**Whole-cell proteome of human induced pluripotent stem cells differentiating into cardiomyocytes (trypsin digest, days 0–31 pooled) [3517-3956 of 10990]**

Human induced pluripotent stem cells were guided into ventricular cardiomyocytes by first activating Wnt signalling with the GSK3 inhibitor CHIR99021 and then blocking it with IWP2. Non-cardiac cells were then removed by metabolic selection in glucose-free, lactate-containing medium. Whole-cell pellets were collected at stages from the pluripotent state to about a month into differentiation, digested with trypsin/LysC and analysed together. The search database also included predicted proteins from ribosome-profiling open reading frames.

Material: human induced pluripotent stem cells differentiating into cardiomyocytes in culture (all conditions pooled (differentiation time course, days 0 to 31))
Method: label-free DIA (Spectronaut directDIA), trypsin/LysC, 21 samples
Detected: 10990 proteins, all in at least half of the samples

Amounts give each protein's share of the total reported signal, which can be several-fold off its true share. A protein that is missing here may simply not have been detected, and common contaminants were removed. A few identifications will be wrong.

EIF2D (Eukaryotic translation initiation factor 2D): 36 ppm; FNDC3A (Fibronectin type-III domain-containing protein 3A): 36 ppm; NKRF (NF-kappa-B-repressing factor): 36 ppm; PTBP3 (Polypyrimidine tract-binding protein 3): 36 ppm; NOTCH2 (Neurogenic locus notch homolog protein 2): 36 ppm; WNK1 (Serine/threonine-protein kinase WNK1): 36 ppm; CLPB (Mitochondrial disaggregase): 36 ppm; CAB39 (Calcium-binding protein 39): 36 ppm; SEC24A (Protein transport protein Sec24A): 36 ppm; PARVA (Alpha-parvin): 36 ppm; GATD1 (Glutamine amidotransferase-like class 1 domain-containing protein 1): 36 ppm; MAN2A2 (Alpha-mannosidase 2x): 36 ppm; MAL2 (Protein MAL2): 36 ppm; GGA1 (ADP-ribosylation factor-binding protein GGA1): 36 ppm; KIAA1217 (Sickle tail protein homolog): 35 ppm; MSTRG.442.3_1: 35 ppm; BRCC3 (Lys-63-specific deubiquitinase BRCC36): 35 ppm; MYO9B (Unconventional myosin-IXb): 35 ppm; CTDP1 (RNA polymerase II subunit A C-terminal domain phosphatase): 35 ppm; ENST00000406052_6: 35 ppm; TRDMT1 (tRNA (cytosine(38)-C(5))-methyltransferase): 35 ppm; NCOR1 (Nuclear receptor corepressor 1): 35 ppm.
ANKLE2 (Ankyrin repeat and LEM domain-containing protein 2): 35 ppm; GALNS (N-acetylgalactosamine-6-sulfatase): 35 ppm; CDCA8 (Borealin): 35 ppm; CDK5 (Cyclin-dependent kinase 5): 35 ppm; CUL7 (Cullin-7): 35 ppm; NSUN5 (28S rRNA (cytosine-C(5))-methyltransferase): 35 ppm; NBAS (NBAS subunit of NRZ tethering complex): 35 ppm; ATPAF2 (ATP synthase mitochondrial F1 complex assembly factor 2): 35 ppm; DHX8 (ATP-dependent RNA helicase DHX8): 35 ppm; RBM47 (RNA-binding protein 47): 35 ppm; ALKBH5 (RNA demethylase ALKBH5): 35 ppm; ENST00000676511_10: 35 ppm; RING1 (E3 ubiquitin-protein ligase RING1): 35 ppm; ALG1 (Chitobiosyldiphosphodolichol beta-mannosyltransferase): 35 ppm; PRAF2 (PRA1 family protein 2): 35 ppm; ZNF579 (Zinc finger protein 579): 35 ppm; CD47 (Leukocyte surface antigen CD47): 35 ppm; DHX38 (Pre-mRNA-splicing factor ATP-dependent RNA helicase PRP16): 35 ppm; ELMO1 (Engulfment and cell motility protein 1): 35 ppm; DOCK7 (Dedicator of cytokinesis protein 7): 35 ppm; STRN (Striatin): 35 ppm; GTF2A1 (Transcription initiation factor IIA subunit 1): 35 ppm.
B3GAT3 (Galactosylgalactosylxylosylprotein 3-beta-glucuronosyltransferase 3): 35 ppm; OSTF1 (Osteoclast-stimulating factor 1): 35 ppm; COG3 (Conserved oligomeric Golgi complex subunit 3): 35 ppm; GDAP1 (Ganglioside induced differentiation associated protein 1): 35 ppm; EXOC8 (Exocyst complex component 8): 35 ppm; PRCC (Proline-rich protein PRCC): 35 ppm; OTUD4 (OTU domain-containing protein 4): 35 ppm; SDR39U1 (Epimerase family protein SDR39U1): 35 ppm; CCS (Copper chaperone for superoxide dismutase): 35 ppm; EIF2AK4 (eIF-2-alpha kinase GCN2): 35 ppm; CEMIP2 (Cell surface hyaluronidase CEMIP2): 35 ppm; DMAC2L (ATP synthase subunit s, mitochondrial): 35 ppm; ENST00000678404_19: 35 ppm; UPF3B (Regulator of nonsense transcripts 3B): 35 ppm; CDK12 (Cyclin-dependent kinase 12): 35 ppm; NCDN (Neurochondrin): 35 ppm; MCAM (Cell surface glycoprotein MUC18): 35 ppm; VRK2 (Serine/threonine-protein kinase VRK2): 35 ppm; WNK2 (Serine/threonine-protein kinase WNK2): 35 ppm; DHRS7B (Dehydrogenase/reductase SDR family member 7B): 35 ppm; KLC4 (Kinesin light chain 4): 35 ppm; YIPF6 (Protein YIPF6): 35 ppm.
CERT1 (Ceramide transfer protein): 35 ppm; TUT4 (Terminal uridylyltransferase 4): 35 ppm; MRPL51 (Large ribosomal subunit protein mL51): 35 ppm; CDC42BPB (Serine/threonine-protein kinase MRCK beta): 35 ppm; REXO4 (RNA exonuclease 4): 35 ppm; ARFGAP2 (ADP-ribosylation factor GTPase-activating protein 2): 35 ppm; ABCB6 (ATP-binding cassette sub-family B member 6): 35 ppm; ALDH5A1 (Succinate-semialdehyde dehydrogenase, mitochondrial): 35 ppm; MRPS18C (Small ribosomal subunit protein bS18m): 35 ppm; RABAC1 (PRA1 family protein): 35 ppm; ENST00000255882_22: 34 ppm; IBA57 (Iron-sulfur cluster assembly factor IBA57, mitochondrial): 34 ppm; ALG11 (GDP-Man:Man(3)GlcNAc(2)-PP-Dol alpha-1,2-mannosyltransferase): 34 ppm; CDK13 (Cyclin-dependent kinase 13): 34 ppm; GAMT (Guanidinoacetate N-methyltransferase): 34 ppm; THBS1 (Thrombospondin-1): 34 ppm; DHRS4 (Dehydrogenase/reductase SDR family member 4): 34 ppm; MSTRG.18336.2_2: 34 ppm; SCARB1 (Scavenger receptor class B member 1): 34 ppm; TPRKB (EKC/KEOPS complex subunit TPRKB): 34 ppm; SNAP29 (Synaptosomal-associated protein 29): 34 ppm; TPX2 (Targeting protein for Xklp2): 34 ppm.
MLYCD (Malonyl-CoA decarboxylase, mitochondrial): 34 ppm; WAC (WW domain-containing adapter protein with coiled-coil): 34 ppm; FAM120B (Constitutive coactivator of peroxisome proliferator-activated receptor gamma): 34 ppm; NUDT16 (U8 snoRNA-decapping enzyme): 34 ppm; MCL1 (Induced myeloid leukemia cell differentiation protein Mcl-1): 34 ppm; CAAP1 (Caspase activity and apoptosis inhibitor 1): 34 ppm; MEAK7 (MTOR-associated protein MEAK7): 34 ppm; TRO (Trophinin): 34 ppm; COMT (Catechol O-methyltransferase): 34 ppm; CCDC186 (Coiled-coil domain-containing protein 186): 34 ppm; ZNF516 (Zinc finger protein 516): 34 ppm; BUD13 (BUD13 homolog): 34 ppm; MED30 (Mediator of RNA polymerase II transcription subunit 30): 34 ppm; RBMXL1 (RNA binding motif protein, X-linked-like-1): 34 ppm; DGAT1 (Diacylglycerol O-acyltransferase 1): 34 ppm; NDUFB5 (NADH dehydrogenase [ubiquinone] 1 beta subcomplex subunit 5, mitochondrial): 34 ppm; GLE1 (mRNA export factor GLE1): 34 ppm; OSBPL9 (Oxysterol-binding protein-related protein 9): 34 ppm; ENST00000673677_3: 34 ppm; CD9 (Tetraspanin): 34 ppm; POLE (DNA polymerase epsilon catalytic subunit A): 34 ppm; MRGBP (MRG/MORF4L-binding protein): 34 ppm.
YIPF3 (Protein YIPF3): 34 ppm; PIH1D1 (PIH1 domain-containing protein 1): 34 ppm; PGM2L1 (Glucose 1,6-bisphosphate synthase): 34 ppm; MED8 (Mediator of RNA polymerase II transcription subunit 8): 34 ppm; C1GALT1 (Glycoprotein-N-acetylgalactosamine 3-beta-galactosyltransferase 1): 34 ppm; UBE4B (Ubiquitin conjugation factor E4 B): 34 ppm; XIRP2 (Xin actin binding repeat containing 2): 34 ppm; MAN1B1 (Endoplasmic reticulum mannosyl-oligosaccharide 1,2-alpha-mannosidase): 34 ppm; PPP2R5A (Serine/threonine-protein phosphatase 2A 56 kDa regulatory subunit alpha isoform): 34 ppm; NAA35 (N-alpha-acetyltransferase 35, NatC auxiliary subunit): 34 ppm; BOD1 (Biorientation of chromosomes in cell division protein 1): 34 ppm; LSM2 (U6 snRNA-associated Sm-like protein LSm2): 34 ppm; UBE2S (Ubiquitin-conjugating enzyme E2 S): 34 ppm; TIMM29 (Mitochondrial import inner membrane translocase subunit Tim29): 34 ppm; PKN2 (Serine/threonine-protein kinase N2): 34 ppm; RMND1 (Required for meiotic nuclear division protein 1 homolog): 34 ppm; SYF2 (Pre-mRNA-splicing factor SYF2): 34 ppm; CTTNBP2NL (CTTNBP2 N-terminal-like protein): 34 ppm; ECHDC1 (Ethylmalonyl-CoA decarboxylase): 34 ppm; SAP30 (Histone deacetylase complex subunit SAP30): 34 ppm; POLR1B (DNA-directed RNA polymerase I subunit RPA2): 34 ppm; TAOK1 (Serine/threonine-protein kinase TAO1): 34 ppm.
GDE1 (Glycerophosphodiester phosphodiesterase 1): 34 ppm; THOP1 (Thimet oligopeptidase): 34 ppm; MPP2 (MAGUK p55 scaffold protein 2): 34 ppm; ZNRD2 (Protein ZNRD2): 34 ppm; WASF2 (Actin-binding protein WASF2): 34 ppm; PRODH (Proline dehydrogenase 1, mitochondrial): 34 ppm; OCRL (Inositol polyphosphate 5-phosphatase OCRL): 34 ppm; PELO (Protein pelota homolog): 34 ppm; ITPR3 (Inositol 1,4,5-trisphosphate-gated calcium channel ITPR3): 34 ppm; CUL2 (Cullin-2): 33 ppm; ENST00000638994_1: 33 ppm; CARMIL1 (F-actin-uncapping protein LRRC16A): 33 ppm; CASP6 (Caspase-6): 33 ppm; SIRT5 (NAD-dependent protein deacylase sirtuin-5, mitochondrial): 33 ppm; NSD2 (Histone-lysine N-methyltransferase NSD2): 33 ppm; FNTA (Protein farnesyltransferase/geranylgeranyltransferase type-1 subunit alpha): 33 ppm; NAA40 (N-alpha-acetyltransferase 40): 33 ppm; TYW1 (S-adenosyl-L-methionine-dependent tRNA 4-demethylwyosine synthase TYW1): 33 ppm; CMTR1 (Cap-specific mRNA (nucleoside-2'-O-)-methyltransferase 1): 33 ppm; PRIM1 (DNA primase small subunit): 33 ppm; TXNDC15 (Thioredoxin domain-containing protein 15): 33 ppm; LAMA5 (Laminin subunit alpha-5): 33 ppm.
IGF1R (Insulin-like growth factor 1 receptor): 33 ppm; REPS1 (RalBP1-associated Eps domain-containing protein 1): 33 ppm; DEGS1 (Sphingolipid delta(4)-desaturase DES1): 33 ppm; KDM2A (Lysine-specific demethylase 2A): 33 ppm; TMEM68 (DGAT1/2-independent enzyme synthesizing storage lipids): 33 ppm; MED14 (Mediator of RNA polymerase II transcription subunit 14): 33 ppm; PLCE1 (1-phosphatidylinositol 4,5-bisphosphate phosphodiesterase epsilon-1): 33 ppm, found in 12 of 21; SPC24 (Kinetochore protein Spc24): 33 ppm; FXYD6 (FXYD domain-containing ion transport regulator 6): 33 ppm; EPN3 (Epsin-3): 33 ppm; CNOT11 (CCR4-NOT transcription complex subunit 11): 33 ppm; TMEM41A (Transmembrane protein 41A): 33 ppm; TMEM65 (Transmembrane protein 65): 33 ppm; CHEK2 (Serine/threonine-protein kinase Chk2): 33 ppm; TXNDC9 (Thioredoxin domain-containing protein 9): 33 ppm; MOB1B (MOB kinase activator 1B): 33 ppm; MSTRG.30312.2_7: 33 ppm; CLN5 (Bis(monoacylglycero)phosphate synthase CLN5): 33 ppm; ANO10 (Anoctamin-10): 33 ppm; ICAM1 (Intercellular adhesion molecule 1): 33 ppm; PTPMT1 (Phosphatidylglycerophosphatase and protein-tyrosine phosphatase 1): 33 ppm; TLE4 (Transducin-like enhancer protein 4): 33 ppm.
MPDZ (Multiple PDZ domain protein): 33 ppm; BNIP1 (Vesicle transport protein SEC20): 33 ppm; QRSL1 (Glutamyl-tRNA(Gln) amidotransferase subunit A, mitochondrial): 33 ppm; PNPLA6 (Patatin-like phospholipase domain-containing protein 6): 33 ppm; GPR37 (Prosaposin receptor GPR37): 33 ppm; MRPL10 (Large ribosomal subunit protein uL10m): 33 ppm; GTPBP10 (GTP-binding protein 10): 33 ppm; PTPN23 (Tyrosine-protein phosphatase non-receptor type 23): 33 ppm; SAMD1 (Sterile alpha motif domain-containing protein 1): 33 ppm; SNX18 (Sorting nexin-18): 33 ppm; BID (BH3-interacting domain death agonist): 33 ppm; MAGI1 (Membrane-associated guanylate kinase, WW and PDZ domain-containing protein 1): 33 ppm; ANKHD1 (Ankyrin repeat and KH domain-containing protein 1): 33 ppm; CAPN2 (Calpain-2 catalytic subunit): 33 ppm; MCRIP1 (HCG1818442, isoform CRA_a): 33 ppm; CETN2 (Centrin-2): 33 ppm; TSPAN13 (Tetraspanin-13): 33 ppm; SMAP1 (Stromal membrane-associated protein 1): 33 ppm; ZNF512B (Zinc finger protein 512B): 33 ppm; MSTRG.33918.3_9: 33 ppm; PAXX (Protein PAXX): 33 ppm; FNBP1L (Formin-binding protein 1-like): 33 ppm.
TLE3 (TLE family member 3, transcriptional corepressor): 33 ppm; ANAPC1 (Anaphase-promoting complex subunit 1): 32 ppm; UACA (Uveal autoantigen with coiled-coil domains and ankyrin repeats): 32 ppm; NDFIP1 (NEDD4 family-interacting protein 1): 32 ppm; MSTRG.18898.1_2: 32 ppm; PNISR (Arginine/serine-rich protein PNISR): 32 ppm; MTG1 (Mitochondrial ribosome-associated GTPase 1): 32 ppm; CHMP1A (Charged multivesicular body protein 1A): 32 ppm; PDF (Peptide deformylase, mitochondrial): 32 ppm; LAMTOR2 (Ragulator complex protein LAMTOR2): 32 ppm; PRUNE1 (Exopolyphosphatase PRUNE1): 32 ppm; TCF25 (Ribosome quality control complex subunit TCF25): 32 ppm; ARHGAP35 (Rho GTPase-activating protein 35): 32 ppm; MVB12A (Multivesicular body subunit 12A): 32 ppm; CRBN (Protein cereblon): 32 ppm; ZDHHC5 (Palmitoyltransferase ZDHHC5): 32 ppm; TSPAN14 (Tetraspanin-14): 32 ppm; NSMCE3 (Non-structural maintenance of chromosomes element 3 homolog): 32 ppm; PPP1R14B (Protein phosphatase 1 regulatory subunit 14B): 32 ppm; PDCD4 (Programmed cell death protein 4): 32 ppm; MED23 (Mediator of RNA polymerase II transcription subunit 23): 32 ppm; CD276 (CD276 antigen): 32 ppm.
SDC1 (Syndecan-1): 32 ppm; VPS25 (Vacuolar protein-sorting-associated protein 25): 32 ppm; POLD3 (DNA polymerase delta subunit 3): 32 ppm; EXD2 (Exonuclease 3'-5' domain-containing protein 2): 32 ppm; XIRP1 (Xin actin-binding repeat-containing protein 1): 32 ppm, found in 14 of 21; SPECC1 (Cytospin-B): 32 ppm; HSPA12A (Heat shock 70 kDa protein 12A): 32 ppm; GLMN (Glomulin): 32 ppm; SQLE (Squalene monooxygenase): 32 ppm; ENST00000329235_X: 32 ppm; SCYL2 (SCY1-like protein 2): 32 ppm; P3H4 (Endoplasmic reticulum protein SC65): 32 ppm; UNC119B (Protein unc-119 homolog B): 32 ppm; FUCA1 (Tissue alpha-L-fucosidase): 32 ppm; STAT5B (Signal transducer and activator of transcription 5B): 32 ppm; NUBP1 (Cytosolic Fe-S cluster assembly factor NUBP1): 32 ppm; DDAH1 (N(G),N(G)-dimethylarginine dimethylaminohydrolase 1): 32 ppm; ZNF593 (Zinc finger protein 593): 32 ppm; ABI1 (Abl interactor 1): 32 ppm; PTDSS2 (Phosphatidylserine synthase 2): 32 ppm; HSPA4L (Heat shock 70 kDa protein 4L): 32 ppm; ATG14 (Beclin 1-associated autophagy-related key regulator): 32 ppm.
HBS1L (HBS1-like protein): 32 ppm; SLC4A1AP (Kanadaptin): 32 ppm; RBBP9 (Serine hydrolase RBBP9): 32 ppm; TRUB2 (Pseudouridylate synthase TRUB2, mitochondrial): 32 ppm; CYP27A1 (Sterol 26-hydroxylase, mitochondrial): 32 ppm; DBR1 (Lariat debranching enzyme): 32 ppm; FNBP4 (Formin-binding protein 4): 32 ppm; PARD6B (Partitioning defective 6 homolog beta): 32 ppm; MCM3AP (Germinal-center associated nuclear protein): 32 ppm; PIP4P1 (Type 1 phosphatidylinositol 4,5-bisphosphate 4-phosphatase): 32 ppm; DAPK3 (Death-associated protein kinase 3): 32 ppm; FAM114A2 (Protein FAM114A2): 32 ppm; SALL1 (Sal-like protein 1): 31 ppm; STX5 (Syntaxin-5): 31 ppm; CBLL1 (E3 ubiquitin-protein ligase Hakai): 31 ppm; ENST00000450764_19: 31 ppm; ABCF3 (ATP-binding cassette sub-family F member 3): 31 ppm; TOP3A (DNA topoisomerase 3-alpha): 31 ppm; SUGP1 (SURP and G-patch domain-containing protein 1): 31 ppm; PTPRF (Receptor-type tyrosine-protein phosphatase F): 31 ppm; LPCAT3 (Lysophospholipid acyltransferase 5): 31 ppm; ANKS1A (Ankyrin repeat and SAM domain-containing protein 1A): 31 ppm.
NCKIPSD (NCK-interacting protein with SH3 domain): 31 ppm; TAF6 (Transcription initiation factor TFIID subunit 6): 31 ppm; SPTB (Spectrin beta chain, erythrocytic): 31 ppm, found in 20 of 21; SEC16A (Protein transport protein Sec16A): 31 ppm; PPM1B (Protein phosphatase 1B): 31 ppm; PEG10 (Retrotransposon-derived protein PEG10): 31 ppm; AP1G2 (AP-1 complex subunit gamma-like 2): 31 ppm; C11orf68 (UPF0696 protein C11orf68): 31 ppm; ZFPL1 (Zinc finger protein-like 1): 31 ppm; LEFTY2 (Left-right determination factor 2): 31 ppm; MXRA7 (Matrix-remodeling-associated protein 7): 31 ppm; ANTXR1 (Anthrax toxin receptor 1): 31 ppm; NCK1 (SH2/SH3 adapter protein NCK1): 31 ppm; CDC34 (Ubiquitin-conjugating enzyme E2 R1): 31 ppm; USP13 (Ubiquitin carboxyl-terminal hydrolase 13): 31 ppm; EIF2AK1 (Eukaryotic translation initiation factor 2-alpha kinase 1): 31 ppm; CHPF (Chondroitin sulfate synthase 2): 31 ppm; OSBPL11 (Oxysterol-binding protein-related protein 11): 31 ppm; TBC1D15 (TBC1 domain family member 15): 31 ppm; EGFL7 (Epidermal growth factor-like protein 7): 31 ppm; RHOB (Rho-related GTP-binding protein RhoB): 31 ppm; GPHN (Gephyrin): 31 ppm.
ADI1 (Acireductone dioxygenase): 31 ppm; APOOL (MICOS complex subunit MIC27): 31 ppm; LRATD2 (Protein LRATD2): 31 ppm; GPC2 (Glypican-2): 31 ppm; MIEN1 (Migration and invasion enhancer 1): 31 ppm; NIN (Ninein): 31 ppm; GAS7 (Growth arrest-specific protein 7): 31 ppm; DVL2 (Segment polarity protein dishevelled homolog DVL-2): 31 ppm; POLR3F (DNA-directed RNA polymerase III subunit RPC6): 31 ppm; DHPS (Deoxyhypusine synthase): 31 ppm; COL1A2 (Collagen alpha-2(I) chain): 31 ppm; MPHOSPH8 (M-phase phosphoprotein 8): 31 ppm; IPO11 (Importin-11): 31 ppm; PIAS2 (E3 SUMO-protein ligase PIAS2): 31 ppm; C19orf53 (Leydig cell tumor 10 kDa protein homolog): 31 ppm; C8orf33 (UPF0488 protein C8orf33): 31 ppm; SLC17A5 (Sialin): 31 ppm; VPS33B (Vacuolar protein sorting-associated protein 33B): 31 ppm; PRPS2 (Ribose-phosphate pyrophosphokinase 2): 31 ppm; PTPRK (Receptor-type tyrosine-protein phosphatase kappa): 31 ppm; VWA5A (von Willebrand factor A domain-containing protein 5A): 31 ppm; HERC5 (E3 ISG15--protein ligase HERC5): 31 ppm, found in 19 of 21.
HTT (Huntingtin): 31 ppm; TXLNG (Gamma-taxilin): 31 ppm; SLC11A2 (Natural resistance-associated macrophage protein 2): 31 ppm; ZNF24 (Zinc finger protein 24): 31 ppm; MED15 (Mediator of RNA polymerase II transcription subunit 15): 31 ppm; FDX1 (Adrenodoxin, mitochondrial): 30 ppm; LDB3 (LIM domain-binding protein 3): 30 ppm, found in 12 of 21; KRI1 (Protein KRI1 homolog): 30 ppm; NSUN4 (5-cytosine rRNA methyltransferase NSUN4): 30 ppm; COA5 (Cytochrome c oxidase assembly factor 5): 30 ppm; PCF11 (Pre-mRNA cleavage complex 2 protein Pcf11): 30 ppm; LRRC57 (Leucine-rich repeat-containing protein 57): 30 ppm; GATB (Glutamyl-tRNA(Gln) amidotransferase subunit B, mitochondrial): 30 ppm; USP24 (Ubiquitin carboxyl-terminal hydrolase 24): 30 ppm; RPE (Ribulose-phosphate 3-epimerase): 30 ppm; TWF2 (Twinfilin-2): 30 ppm; KIFBP (KIF-binding protein): 30 ppm; TMEM9 (Proton-transporting V-type ATPase complex assembly regulator TMEM9): 30 ppm; DDX51 (ATP-dependent RNA helicase DDX51): 30 ppm; CDC23 (Cell division cycle protein 23 homolog): 30 ppm; PTGR3 (Prostaglandin reductase 3): 30 ppm; MRPL2 (Large ribosomal subunit protein uL2m): 30 ppm.
GIGYF1 (GRB10-interacting GYF protein 1): 30 ppm; CCNB1 (G2/mitotic-specific cyclin-B1): 30 ppm; POLG (DNA polymerase subunit gamma-1): 30 ppm; NUSAP1 (Nucleolar and spindle-associated protein 1): 30 ppm; RPS6KA1 (Ribosomal protein S6 kinase alpha-1): 30 ppm; RRM2B (Ribonucleoside-diphosphate reductase subunit M2 B): 30 ppm; TRMT5 (tRNA (guanine(37)-N(1))-methyltransferase): 30 ppm; DPY19L1 (Dpy-19 like C-mannosyltransferase 1): 30 ppm; GABPA (GA-binding protein alpha chain): 30 ppm; PURB (Transcriptional regulator protein Pur-beta): 30 ppm; GLMP (Glycosylated lysosomal membrane protein): 30 ppm; MSTRG.24984.4_4: 30 ppm, found in 18 of 21; KIF20A (Kinesin-like protein KIF20A): 30 ppm; SETD1A (Histone-lysine N-methyltransferase SETD1A): 30 ppm; CYSTM1 (Cysteine-rich and transmembrane domain-containing protein 1): 30 ppm; TONSL (Tonsoku-like protein): 30 ppm; ZNF598 (RING-type E3 ubiquitin transferase): 30 ppm; ASL (Argininosuccinate lyase): 30 ppm; TMEM50A (Transmembrane protein 50A): 30 ppm; ARPC1A (Actin-related protein 2/3 complex subunit 1A): 30 ppm; GPAT3 (Glycerol-3-phosphate acyltransferase 3): 30 ppm, found in 18 of 21; SMYD3 (Histone-lysine N-methyltransferase SMYD3): 30 ppm.
GOLM2 (Protein GOLM2): 30 ppm; GGCT (Gamma-glutamylcyclotransferase): 30 ppm; GEMIN2 (Gem-associated protein 2): 30 ppm; ARMC6 (Armadillo repeat-containing protein 6): 30 ppm; PEX1 (Peroxisomal ATPase PEX1): 30 ppm; MSTRG.13400.1_16: 30 ppm; CYTH2 (Cytohesin-2): 30 ppm; MED25 (Mediator of RNA polymerase II transcription subunit 25): 30 ppm; TCF20 (Transcription factor 20): 30 ppm; ARL8A (ADP-ribosylation factor-like protein 8A): 30 ppm; DAXX (Death domain-associated protein 6): 30 ppm; KDM5C (Lysine-specific demethylase 5C): 30 ppm; RFX1 (MHC class II regulatory factor RFX1): 30 ppm; PALS1 (Protein PALS1): 30 ppm; FRAS1 (Extracellular matrix organizing protein FRAS1): 30 ppm; MRPL42 (Large ribosomal subunit protein mL42): 30 ppm; MSTRG.30976.9_7: 30 ppm; KDM5D (Lysine-specific demethylase 5D): 30 ppm; PPIL2 (RING-type E3 ubiquitin-protein ligase PPIL2): 30 ppm; CRIPTO (Protein Cripto): 30 ppm; ARL6IP4 (ADP-ribosylation factor-like protein 6-interacting protein 4): 30 ppm; ADSS1 (Adenylosuccinate synthetase isozyme 1): 30 ppm.
DERA (Deoxyribose-phosphate aldolase): 30 ppm; CHTF18 (Chromosome transmission fidelity protein 18 homolog): 30 ppm; UBE2C (Ubiquitin-conjugating enzyme E2 C): 30 ppm; TAOK3 (Serine/threonine-protein kinase TAO3): 30 ppm; ASPSCR1 (Tether containing UBX domain for GLUT4): 30 ppm; AMPD2 (AMP deaminase 2): 30 ppm; TACC2 (Transforming acidic coiled-coil containing protein 2): 30 ppm; PEF1 (Peflin): 30 ppm; TBC1D4 (TBC1 domain family member 4): 29 ppm; MAPRE2 (Microtubule-associated protein RP/EB family member 2): 29 ppm; CA2 (Carbonic anhydrase 2): 29 ppm; LTBP4 (Latent-transforming growth factor beta-binding protein 4): 29 ppm; DDX28 (Probable ATP-dependent RNA helicase DDX28): 29 ppm; GOLGA4 (Golgin A4): 29 ppm; TPST2 (Protein-tyrosine sulfotransferase 2): 29 ppm; MAP2K4 (Dual specificity mitogen-activated protein kinase kinase 4): 29 ppm; ENST00000457622_6: 29 ppm; WASHC2C (WASH complex subunit 2C): 29 ppm; GOLGA5 (Golgin subfamily A member 5): 29 ppm; E9PSI1 (Transmembrane 9 superfamily member): 29 ppm; MSTRG.13034.3_16: 29 ppm; IGFBP2 (Insulin-like growth factor-binding protein 2): 29 ppm.
KNTC1 (Kinetochore-associated protein 1): 29 ppm; PUM2 (Pumilio homolog 2): 29 ppm; VPS13A (Intermembrane lipid transfer protein VPS13A): 29 ppm; NUDCD3 (NudC domain-containing protein 3): 29 ppm; PPP4R1 (Serine/threonine-protein phosphatase 4 regulatory subunit 1): 29 ppm; NFYA (Nuclear transcription factor Y subunit alpha): 29 ppm; ORC1 (Origin recognition complex subunit 1): 29 ppm; TRIM26 (Tripartite motif-containing protein 26): 29 ppm; THNSL1 (Threonine synthase-like 1): 29 ppm; ARHGEF40 (Rho guanine nucleotide exchange factor 40): 29 ppm; NUDT2 (Bis(5'-nucleosyl)-tetraphosphatase [asymmetrical]): 29 ppm; UBE2L6 (Ubiquitin/ISG15-conjugating enzyme E2 L6): 29 ppm; PRKCA (Protein kinase C alpha type): 29 ppm; FAM177A1 (Protein FAM177A1): 29 ppm; STX18 (Syntaxin-18): 29 ppm; CD46 (Membrane cofactor protein): 29 ppm; PTPN2 (Tyrosine-protein phosphatase non-receptor type 2): 29 ppm; MYDGF (Myeloid-derived growth factor): 29 ppm; CADM4 (Cell adhesion molecule 4): 29 ppm; ERI3 (ERI1 exoribonuclease 3): 29 ppm; PAM (Peptidylglycine alpha-amidating monooxygenase): 29 ppm; EDIL3 (EGF-like repeat and discoidin I-like domain-containing protein 3): 29 ppm.
RETREG3 (Reticulophagy regulator 3): 29 ppm; GOLGA3 (Golgin subfamily A member 3): 29 ppm; CIT (Citron Rho-interacting kinase): 29 ppm; RBPJ (Recombining binding protein suppressor of hairless): 29 ppm; COL5A1 (Collagen alpha-1(V) chain): 29 ppm; SELENOI (Ethanolaminephosphotransferase 1): 29 ppm; CWC15 (Spliceosome-associated protein CWC15 homolog): 29 ppm; SMPD1 (Sphingomyelin phosphodiesterase): 29 ppm; FBLN2 (Fibulin-2): 29 ppm; ABAT (4-aminobutyrate aminotransferase, mitochondrial): 29 ppm; POGLUT3 (Protein O-glucosyltransferase 3): 29 ppm; EIF4E2 (Eukaryotic translation initiation factor 4E type 2): 29 ppm; COG2 (Conserved oligomeric Golgi complex subunit 2): 29 ppm; ZNF281 (Zinc finger protein 281): 29 ppm; PRSS8 (Prostasin): 29 ppm; TCEAL4 (Transcription elongation factor A protein-like 4): 29 ppm; SIKE1 (Suppressor of IKBKE 1): 29 ppm; VMA12 (Vacuolar ATPase assembly protein VMA12): 29 ppm; GTF2E2 (Transcription initiation factor IIE subunit beta): 29 ppm; IVNS1ABP (Influenza virus NS1A-binding protein): 29 ppm; MMP14 (Matrix metalloproteinase-14): 29 ppm; PHRF1 (PHD and RING finger domain-containing protein 1): 29 ppm.